Title: Pseudomonas putida PP_5309 (Transcriptional regulator, LysR family) [Q88C74]

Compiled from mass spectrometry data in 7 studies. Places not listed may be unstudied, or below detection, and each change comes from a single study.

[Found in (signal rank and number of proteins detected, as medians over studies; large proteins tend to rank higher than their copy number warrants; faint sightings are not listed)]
cultured cells [no. 570 of 1800 (7 studies, 450 to 780)]

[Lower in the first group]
gacA deletion vs parent strain, in engineered Pseudomonas putida KT2440 strain 2162 cells: 2-fold (n=4)
acetate-evolved clone vs parental strain, both grown in 100 mM acetate, in genome-reduced Pseudomonas putida KT2440 SEM1.4 cells grown on acetate minimal medium: 2-fold (n=4)
gacA E197K and fabB L77P double mutant vs parental strain, both grown in 100 mM acetate, in genome-reduced Pseudomonas putida KT2440 SEM1.4 cells grown on acetate minimal medium: 2-fold (n=4)